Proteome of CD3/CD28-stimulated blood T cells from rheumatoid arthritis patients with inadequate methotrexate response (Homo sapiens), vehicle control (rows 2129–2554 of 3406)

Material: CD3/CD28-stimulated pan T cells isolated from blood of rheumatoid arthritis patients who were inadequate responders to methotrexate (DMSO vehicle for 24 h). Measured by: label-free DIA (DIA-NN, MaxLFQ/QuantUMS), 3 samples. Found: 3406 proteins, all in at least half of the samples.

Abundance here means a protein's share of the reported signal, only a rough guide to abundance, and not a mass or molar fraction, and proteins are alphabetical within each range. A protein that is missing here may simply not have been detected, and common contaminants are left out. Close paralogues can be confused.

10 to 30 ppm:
AP2-associated protein kinase 1 (AAK1); ATP-binding cassette sub-family D member 3 (ABCD3); ATP-binding cassette sub-family F member 3 (ABCF3); Putative protein-lysine deacylase ABHD14B (ABHD14B); BRISC complex subunit Abraxas 2 (ABRAXAS2); Activator of basal transcription 1 (ABT1); Isobutyryl-CoA dehydrogenase, mitochondrial (ACAD8); Arf-GAP with coiled-coil, ANK repeat and PH domain-containing protein 2 (ACAP2); Cytoplasmic aconitate hydratase (ACO1).
Low molecular weight phosphotyrosine protein phosphatase (ACP1); Fatty acid CoA ligase Acsl3 (ACSL3); Acetyl-coenzyme A synthetase 2-like, mitochondrial (ACSS1); Adhesion G protein-coupled receptor E5 (ADGRE5); Activity-dependent neuroprotector homeobox protein (ADNP); ADP-dependent glucokinase (ADPGK); Arf-GAP with GTPase, ANK repeat and PH domain-containing protein 2 (AGAP2); Protein argonaute-3 (AGO3); A-kinase anchor protein 13 (AKAP13).
Delta-aminolevulinic acid dehydratase (ALAD); Methylmalonate-semialdehyde/malonate-semialdehyde dehydrogenase [acylating], mitochondrial (ALDH6A1); Dolichyl-phosphate beta-glucosyltransferase (ALG5); Ankyrin-1 (ANK1); Serine/threonine-protein phosphatase 6 regulatory ankyrin repeat subunit B (ANKRD44); DCC-interacting protein 13-alpha (APPL1); Rho GTPase-activating protein 30 (ARHGAP30); Rho GTPase-activating protein 9 (ARHGAP9); E3 ubiquitin-protein ligase ARIH1 (ARIH1).
ADP-ribosylation factor-like protein 2 (ARL2); ADP-ribosylation factor-like protein 6-interacting protein 4 (ARL6IP4); Actin-related protein 2/3 complex subunit 1A (ARPC1A); Actin-related protein 2/3 complex subunit 5-like protein (ARPC5L); Arf-GAP with SH3 domain, ANK repeat and PH domain-containing protein 1 (ASAP1); Activating signal cointegrator 1 complex subunit 3 (ASCC3); Serine-protein kinase ATM (ATM); ATP synthase F(0) complex subunit k, mitochondrial (ATP5MK); V-type proton ATPase subunit D (ATP6V1D).
Lipid droplet-regulating VLDL assembly factor AUP1 (AUP1); BAG family molecular chaperone regulator 5 (BAG5); Large proline-rich protein BAG6 (BAG6); Branched-chain-amino-acid aminotransferase, mitochondrial (BCAT2); BRO1 domain-containing protein BROX (BROX); Calmodulin-1 (CALM1/CALM2/CALM3); Calcium/calmodulin-dependent protein kinase type II subunit gamma (CAMK2G); Capping protein, Arp2/3 and myosin-I linker protein 2 (CARMIL2); 3-oxoacyl-[acyl-carrier-protein] reductase (CBR4).
Chromobox protein homolog 1 (CBX1); Coiled-coil domain-containing protein 25 (CCDC25); Coiled-coil domain-containing protein 6 (CCDC6); CD226 antigen (CD226); Leukocyte antigen CD37 (CD37); T-cell surface glycoprotein CD4 (CD4); Membrane cofactor protein (CD46); Complement decay-accelerating factor (CD55); T-cell surface glycoprotein CD8 alpha chain (CD8A).
Pre-mRNA-processing factor 17 (CDC40); Parafibromin (CDC73); Cyclin-dependent kinase 2 (CDK2); Cyclin-dependent kinase 9 (CDK9); Cell surface hyaluronidase CEMIP2 (CEMIP2); Liver carboxylesterase 1 (CES1); CGG triplet repeat-binding protein 1 (CGGBP1); Chromosome alignment-maintaining phosphoprotein 1 (CHAMP1); Serine/threonine-protein kinase Chk1 (CHEK1).
Chitinase domain-containing protein 1 (CHID1); Charged multivesicular body protein 2b (CHMP2B); Charged multivesicular body protein 6 (CHMP6); Anamorsin (CIAPIN1); Cytoskeleton-associated protein 4 (CKAP4); C-type lectin domain family 1 member B (CLEC1B); CAP-Gly domain-containing linker protein 1 (CLIP1); ATP-dependent clpX-like chaperone, mitochondrial (CLPX); Clusterin (CLU).
CKLF-like MARVEL transmembrane domain-containing protein 3 (CMTM3); Cap-specific mRNA (nucleoside-2'-O-)-methyltransferase 1 (CMTR1); Bifunctional coenzyme A synthase (COASY); Coatomer subunit gamma-2 (COPG2); Cytochrome c oxidase assembly protein COX20, mitochondrial (COX20); Carboxypeptidase N catalytic chain (CPN1); Serine/threonine-protein phosphatase CPPED1 (CPPED1); Carnitine O-acetyltransferase (CRAT); Crk-like protein (CRKL).
Cysteine and glycine-rich protein 1 (CSRP1); Cleavage stimulation factor subunit 1 (CSTF1); Beta-catenin-like protein 1 (CTNNBL1); Dipeptidyl peptidase 1 (CTSC); Cathepsin Z (CTSZ); Cullin-4B (CUL4B); Spliceosome-associated protein CWC15 homolog (CWC15); Lanosterol 14-alpha demethylase (CYP51A1); Cytohesin-1 (CYTH1).
Small ribosomal subunit protein mS29 (DAP3); DDB1- and CUL4-associated factor 1 (DCAF1); DDRGK domain-containing protein 1 (DDRGK1); Probable ATP-dependent RNA helicase DDX10 (DDX10); Probable ATP-dependent RNA helicase DDX41 (DDX41); Probable ATP-dependent RNA helicase DDX49 (DDX49); ATP-dependent RNA helicase DDX50 (DDX50); DENN domain-containing protein 1C (DENND1C); Dihydroorotate dehydrogenase (quinone), mitochondrial (DHODH).
Pre-mRNA-splicing factor ATP-dependent RNA helicase DHX16 (DHX16); ATP-dependent DNA/RNA helicase DHX36 (DHX36); ATP-dependent RNA helicase DHX8 (DHX8); Death-inducer obliterator 1 (DIDO1); DnaJ homolog subfamily C member 11 (DNAJC11); Mitochondrial import inner membrane translocase subunit TIM14 (DNAJC19); DnaJ homolog subfamily C member 21 (DNAJC21); Dedicator of cytokinesis protein 11 (DOCK11); Zinc finger protein ubi-d4 (DPF2).
Dipeptidyl peptidase 2 (DPP7); D-aminoacyl-tRNA deacylase 1 (DTD1); Interferon-induced, double-stranded RNA-activated protein kinase (EIF2AK2); Translation initiation factor eIF2B subunit gamma (EIF2B3); Translation initiation factor eIF2B subunit delta (EIF2B4); Eukaryotic translation initiation factor 3 subunit J (EIF3J); Engulfment and cell motility protein 2 (ELMO2); ER membrane protein complex subunit 1 (EMC1); Beta-enolase (ENO3).
Bifunctional epoxide hydrolase 2 (EPHX2); Endoplasmic reticulum resident protein 29 (ERP29); Exocyst complex component 4 (EXOC4); Exosome complex component RRP43 (EXOSC8); FAS-associated factor 2 (FAF2); Protein FAM50A (FAM50A); FAST kinase domain-containing protein 5, mitochondrial (FASTKD5); Flotillin-2 (FLOT2); Ketosamine-3-kinase (FN3KRP).
Fos-related antigen 2 (FOSL2); Forkhead box protein K1 (FOXK1); Forkhead box protein P1 (FOXP1); Fascin (FSCN1); tRNA (cytidine(32)/guanosine(34)-2'-O)-methyltransferase (FTSJ1); RNA-binding protein FXR2 (FXR2); Large ribosomal subunit protein mL64 (GADD45GIP1); Polypeptide N-acetylgalactosaminyltransferase 1 (GALNT1); GTPase-activating protein and VPS9 domain-containing protein 1 (GAPVD1).
Transcriptional repressor p66-beta (GATAD2B); 1,4-alpha-glucan-branching enzyme (GBE1); Golgi-specific brefeldin A-resistance guanine nucleotide exchange factor 1 (GBF1); Glutaryl-CoA dehydrogenase, mitochondrial (GCDH); Glutamate--cysteine ligase regulatory subunit (GCLM); Gem-associated protein 5 (GEMIN5); Gamma-glutamyl hydrolase (GGH); Growth hormone-inducible transmembrane protein (GHITM); GTPase IMAP family member 5 (GIMAP5).
GTPase IMAP family member 8 (GIMAP8); GEM-interacting protein (GMIP); Guanine nucleotide-binding protein-like 3-like protein (GNL3L); N-acetylglucosamine-6-sulfatase (GNS); Golgi phosphoprotein 3 (GOLPH3); G-protein coupled receptor 183 (GPR183); Protein Aster-A (GRAMD1A); GRIP1-associated protein 1 (GRIPAP1); Glutathione synthetase (GSS).
Glutathione S-transferase Mu 3 (GSTM3); General transcription factor IIF subunit 1 (GTF2F1); General transcription factor IIF subunit 2 (GTF2F2); GTP-binding protein 1 (GTPBP1); Guanylate cyclase soluble subunit beta-1 (GUCY1B1); Glycogenin-1 (GYG1); HBS1-like protein (HBS1L); Haloacid dehalogenase-like hydrolase domain-containing 5 (HDHD5); Probable E3 ubiquitin-protein ligase HERC4 (HERC4).
HLA class II histocompatibility antigen, DQ beta 1 chain (HLA-DQB1); Hydroxymethylglutaryl-CoA lyase, mitochondrial (HMGCL); (3R)-3-hydroxyacyl-CoA dehydrogenase (HSD17B8); Heat shock 70 kDa protein 14 (HSPA14); Protein HTATIP2 (HTATIP2); L-amino-acid oxidase (IL4I1); U3 small nucleolar ribonucleoprotein protein IMP3 (IMP3); Ubiquitin-like protein ISG15 (ISG15); Isochorismatase domain-containing protein 1 (ISOC1).
Inositol 1,4,5-trisphosphate-gated calcium channel ITPR3 (ITPR3); Kalirin (KALRN); Lysine-specific histone demethylase 1A (KDM1A); 3-ketodihydrosphingosine reductase (KDSR); Far upstream element-binding protein 2 (KHSRP); Kinesin-like protein KIF3A (KIF3A); Kinesin light chain 1 (KLC1); Ragulator complex protein LAMTOR4 (LAMTOR4); La-related protein 4B (LARP4B).
LEM domain-containing protein 2 (LEMD2); Leukocyte immunoglobulin-like receptor subfamily B member 3 (LILRB3); Lck-interacting transmembrane adapter 1 (LIME1); Protein LLP homolog (LLPH); Lipase maturation factor 2 (LMF2); Lysophospholipid acyltransferase 5 (LPCAT3); Leucine-rich repeat and calponin homology domain-containing protein 4 (LRCH4); Leucine-rich repeat-containing protein 40 (LRRC40); Volume-regulated anion channel subunit LRRC8C (LRRC8C).
Large subunit GTPase 1 homolog (LSG1); Protein LTV1 homolog (LTV1); Putative RNA-binding protein Luc7-like 1 (LUC7L); Lumican (LUM); Mitogen-activated protein kinase 13 (MAPK13); Methyl-CpG-binding domain protein 2 (MBD2); Mini-chromosome maintenance complex-binding protein (MCMBP); Menin (MEN1); tRNA (guanine-N(7)-)-methyltransferase (METTL1).
N(6)-adenosine-methyltransferase non-catalytic subunit METTL14 (METTL14); Alpha-1,3-mannosyl-glycoprotein 2-beta-N-acetylglucosaminyltransferase (MGAT1); Calcium uptake protein 2, mitochondrial (MICU2); Mannose-P-dolichol utilization defect 1 protein (MPDU1); DNA-3-methyladenine glycosylase (MPG); Double-strand break repair protein MRE11 (MRE11); Large ribosomal subunit protein uL14m (MRPL14); Large ribosomal subunit protein bL19m (MRPL19); Large ribosomal subunit protein uL2m (MRPL2).
Large ribosomal subunit protein uL23m (MRPL23); Large ribosomal subunit protein mL37 (MRPL37); Large ribosomal subunit protein uL4m (MRPL4); Large ribosomal subunit protein mL40 (MRPL40); Large ribosomal subunit protein mL43 (MRPL43); Large ribosomal subunit protein mL44 (MRPL44); Large ribosomal subunit protein mL48 (MRPL48); Large ribosomal subunit protein mL62 (MRPL58); Large ribosomal subunit protein mL66 (MRPS18A).
Small ribosomal subunit protein mS26 (MRPS26); Small ribosomal subunit protein uS5m (MRPS5); Small ribosomal subunit protein uS9m (MRPS9); Ribosome-recycling factor, mitochondrial (MRRF); Transcription termination factor 3, mitochondrial (MTERF3); Myotubularin (MTM1); Phosphatidylinositol-3-phosphate phosphatase MTMR1 (MTMR1); Phosphatidylinositol-3,5-bisphosphate 3-phosphatase MTMR14 (MTMR14); Interferon-induced GTP-binding protein Mx1 (MX1).
Interferon-induced GTP-binding protein Mx2 (MX2); N-alpha-acetyltransferase 10 (NAA10); N-alpha-acetyltransferase 25, NatB auxiliary subunit (NAA25); N-acylethanolamine-hydrolyzing acid amidase (NAAA); Nucleus accumbens-associated protein 1 (NACC1); Alpha-soluble NSF attachment protein (NAPA); Neurobeachin-like protein 2 (NBEAL2); Nuclear cap-binding protein subunit 3 (NCBP3); Nicastrin (NCSTN).
NADH dehydrogenase [ubiquinone] 1 beta subcomplex subunit 3 (NDUFB3); NADH dehydrogenase [ubiquinone] 1 beta subcomplex subunit 5, mitochondrial (NDUFB5); NADH dehydrogenase [ubiquinone] iron-sulfur protein 3, mitochondrial (NDUFS3); Serine/threonine-protein kinase Nek7 (NEK7); Cysteine desulfurase (NFS1); Neurolysin, mitochondrial (NLN); Nicotinamide/nicotinic acid mononucleotide adenylyltransferase 1 (NMNAT1); Nucleolar complex protein 4 homolog (NOC4L); H/ACA ribonucleoprotein complex subunit 3 (NOP10).
NSFL1 cofactor p47 (NSFL1C); Cytosolic 5'-nucleotidase 3A (NT5C3A); Cancer-related nucleoside-triphosphatase (NTPCR); Acyl-coenzyme A diphosphatase NUDT19 (NUDT19); Cleavage and polyadenylation specificity factor subunit 5 (NUDT21); Diphosphoinositol polyphosphate phosphohydrolase 1 (NUDT3); FMR1-interacting protein NUFIP2 (NUFIP2); Nuclear pore complex protein Nup107 (NUP107); Nucleoporin NUP35 (NUP35).
Nucleoporin Nup37 (NUP37); Nucleoporin p54 (NUP54); Nuclear valosin-containing protein-like (NVL); 2'-5'-oligoadenylate synthase 3 (OAS3); Protein O-GlcNAcase (OGA); UDP-N-acetylglucosamine--peptide N-acetylglucosaminyltransferase 110 kDa subunit (OGT); ORM1-like protein 2 (ORMDL2/ORMDL1); tRNA N6-adenosine threonylcarbamoyltransferase (OSGEP); RNA polymerase II-associated factor 1 homolog (PAF1).
Poly(A) polymerase alpha (PAPOLA); Bifunctional 3'-phosphoadenosine 5'-phosphosulfate synthase 1 (PAPSS1); Protein mono-ADP-ribosyltransferase PARP14 (PARP14); PCI domain-containing protein 2 (PCID2); mRNA (2'-O-methyladenosine-N(6)-)-methyltransferase (PCIF1); Phosducin-like protein 3 (PDCL3); Peroxisomal biogenesis factor 3 (PEX3); Glucose 1,6-bisphosphate synthase (PGM2L1); PHD finger protein 23 (PHF23).
Histone lysine demethylase PHF8 (PHF8); Phosphoinositide 3-kinase regulatory subunit 4 (PIK3R4); Type 1 phosphatidylinositol 4,5-bisphosphate 4-phosphatase (PIP4P1); 1-phosphatidylinositol 4,5-bisphosphate phosphodiesterase gamma-1 (PLCG1); Pleckstrin homology domain-containing family A member 2 (PLEKHA2); Pleckstrin homology domain-containing family F member 1 (PLEKHF1); Perilipin-3 (PLIN3); Pyridoxal phosphate homeostasis protein (PLPBP); Pogo transposable element with ZNF domain (POGZ).
DNA-directed RNA polymerase I subunit RPA1 (POLR1A); DNA-directed RNA polymerase I subunit RPA2 (POLR1B); DNA-directed RNA polymerase I subunit RPA49 (POLR1E); DNA-directed RNA polymerase I subunit RPA43 (POLR1F); DNA-directed RNA polymerases I, II, and III subunit RPABC3 (POLR2H); NADPH--cytochrome P450 reductase (POR); Peptidyl-prolyl cis-trans isomerase E (PPIE); Peptidyl-prolyl cis-trans isomerase G (PPIG); Protein phosphatase 1 regulatory subunit 21 (PPP1R21).
Protein phosphatase 1 regulatory subunit 7 (PPP1R7); Nuclear inhibitor of protein phosphatase 1 (PPP1R8); Serine/threonine-protein phosphatase 2A 56 kDa regulatory subunit delta isoform (PPP2R5D); Serine/threonine-protein phosphatase 6 regulatory subunit 1 (PPP6R1); Serine/threonine-protein phosphatase 6 regulatory subunit 3 (PPP6R3); Lysosomal Pro-X carboxypeptidase (PRCP); Thioredoxin-dependent peroxide reductase, mitochondrial (PRDX3); 5'-AMP-activated protein kinase catalytic subunit alpha-1 (PRKAA1); cAMP-dependent protein kinase catalytic subunit alpha (PRKACA).
PRKR-interacting protein 1 (PRKRIP1); Serine/threonine-protein kinase PRP4 homolog (PRP4K); Prosaposin (PSAP); Phosphoserine aminotransferase (PSAT1); Small ribosomal subunit protein mS39 (PTCD3); Phosphatidylserine synthase 1 (PTDSS1); N-acetyltaurine hydrolase (PTER); Protein-tyrosine kinase 2-beta (PTK2B); Serine/threonine-protein phosphatase 2A activator (PTPA).
Tyrosine-protein phosphatase non-receptor type 2 (PTPN2); Receptor-type tyrosine-protein phosphatase epsilon (PTPRE); Peptidyl-tRNA hydrolase 2, mitochondrial (PTRH2); Pumilio homolog 1 (PUM1); Transcriptional regulator protein Pur-beta (PURB); Pseudouridylate synthase 7 homolog (PUS7); Queuosine 5'-phosphate N-glycosylase/hydrolase (QNG1); Queuine tRNA-ribosyltransferase catalytic subunit 1 (QTRT1); Ras-related protein Rab-22A (RAB22A).
Rab3 GTPase-activating protein catalytic subunit (RAB3GAP1); Ras GTPase-activating protein 1 (RASA1); Ras GTPase-activating protein 3 (RASA3); Ras association domain-containing protein 5 (RASSF5); RNA-binding protein 15 (RBM15); Probable RNA-binding protein 19 (RBM19); RNA-binding protein 6 (RBM6); RNA-binding motif, single-stranded-interacting protein 1 (RBMS1); E3 ubiquitin-protein ligase RBX1 (RBX1).
CapZ-interacting protein (RCSD1); Replication factor C subunit 1 (RFC1); Replication factor C subunit 3 (RFC3); Replication factor C subunit 5 (RFC5); Regulator of G-protein signaling 10 (RGS10); Rho-related GTP-binding protein RhoH (RHOH); Mitochondrial Rho GTPase 2 (RHOT2); Telomere-associated protein RIF1 (RIF1); Active regulator of SIRT1 (RPS19BP1).
Ribosomal protein S6 kinase alpha-1 (RPS6KA1); Ribosome-binding protein 1 (RRBP1); RRP15-like protein (RRP15); RUN and FYVE domain-containing protein 1 (RUFY1); SAP30-binding protein (SAP30BP); Myotubularin-related protein 5 (SBF1); SR-related and CTD-associated factor 4 (SCAF4); N-terminal kinase-like protein (SCYL1); Translocation protein SEC63 homolog (SEC63).
Septin-5 (SEPTIN5); N-sulphoglucosamine sulphohydrolase (SGSH); Serine hydroxymethyltransferase, cytosolic (SHMT1); Superkiller complex protein 8 (SKIC8); Signaling lymphocytic activation molecule (SLAMF1); Electrogenic aspartate/glutamate antiporter SLC25A13, mitochondrial (SLC25A13); Zinc transporter 7 (SLC30A7); Ribosome biogenesis protein SLX9 homolog (SLX9); SWI/SNF-related matrix-associated actin-dependent regulator of chromatin subfamily D member 1 (SMARCD1).
Structural maintenance of chromosomes protein 2 (SMC2); Structural maintenance of chromosomes protein 4 (SMC4); Spermine synthase (SMS); U4/U6.U5 small nuclear ribonucleoprotein 27 kDa protein (SNRNP27); Sorting nexin-3 (SNX3); Sorting nexin-9 (SNX9); Sorbitol dehydrogenase (SORD); Transcription factor Sp1 (SP1); Sp110 nuclear body protein (SP110).
Serglycin (SRGN); Signal transducer and activator of transcription 4 (STAT4); Serine/threonine-protein kinase 17B (STK17B); Serine/threonine-protein kinase 38 (STK38); Stathmin (STMN1); Striatin (STRN); Tyrosine-protein kinase SYK (SYK); Symplekin (SYMPK); Serine/threonine-protein kinase TAO3 (TAOK3).
TBC1 domain family member 15 (TBC1D15); Tubulin-specific chaperone D (TBCD); Serine/threonine-protein kinase TBK1 (TBK1); T-box transcription factor TBX21 (TBX21); V-type proton ATPase 116 kDa subunit a 3 (TCIRG1); Telomeric repeat-binding factor 2 (TERF2); Telomeric repeat-binding factor 2-interacting protein 1 (TERF2IP); Tuftelin-interacting protein 11 (TFIP11); Protein THEMIS2 (THEMIS2).
THO complex subunit 1 (THOC1); Thimet oligopeptidase (THOP1); Mitochondrial import inner membrane translocase subunit Tim29 (TIMM29); Mitochondrial import inner membrane translocase subunit TIM50 (TIMM50); TIP41-like protein (TIPRL); Transmembrane emp24 domain-containing protein 5 (TMED5); Thioredoxin-related transmembrane protein 2 (TMX2); Tumor necrosis factor ligand superfamily member 14 (TNFSF14); Tumor necrosis factor ligand superfamily member 8 (TNFSF8).
Transportin-3 (TNPO3); Mitochondrial import receptor subunit TOM34 (TOMM34); Torsin-4A (TOR4A); Tropomyosin alpha-1 chain (TPM1); TRAF3-interacting JNK-activating modulator (TRAF3IP3); Translocating chain-associated membrane protein 1 (TRAM1); CCA tRNA nucleotidyltransferase 1, mitochondrial (TRNT1); Transient receptor potential cation channel subfamily V member 2 (TRPV2); Transformation/transcription domain-associated protein (TRRAP).
Tetraspanin-32 (TSPAN32); Tetratricopeptide repeat protein 4 (TTC4); Tubulin gamma-1 chain (TUBG1); Twinfilin-1 (TWF1); Gamma-taxilin (TXLNG); Thioredoxin-like protein 4A (TXNL4A); Ubiquitin-associated protein 2 (UBAP2); Ubiquitin-protein ligase E3C (UBE3C); Uridine 5'-monophosphate synthase (UMPS).
Uracil-DNA glycosylase (UNG); Regulator of nonsense transcripts 2 (UPF2); Regulator of nonsense transcripts 3B (UPF3B); Ubiquitin carboxyl-terminal hydrolase 15 (USP15); Ubiquitin carboxyl-terminal hydrolase 16 (USP16); Ubiquitin carboxyl-terminal hydrolase 24 (USP24); Ubiquitin carboxyl-terminal hydrolase 47 (USP47); Synaptic vesicle membrane protein VAT-1 homolog (VAT1); Vascular endothelial zinc finger 1 (VEZF1).
Vacuolar protein sorting-associated protein 18 homolog (VPS18); Vacuolar protein sorting-associated protein 45 (VPS45); Vacuolar protein sorting-associated protein 4A (VPS4A); V-type immunoglobulin domain-containing suppressor of T-cell activation (VSIR); WD repeat and FYVE domain-containing protein 1 (WDFY1); Tyrosine--tRNA ligase, mitochondrial (YARS2); Synaptobrevin homolog YKT6 (YKT6); YLP motif-containing protein 1 (YLPM1); YTH domain-containing protein 1 (YTHDC1).
Zinc finger CCCH domain-containing protein 18 (ZC3H18); Zinc finger CCCH-type with G patch domain-containing protein (ZGPAT); Cytoplasmic 60S subunit biogenesis factor ZNF622 (ZNF622).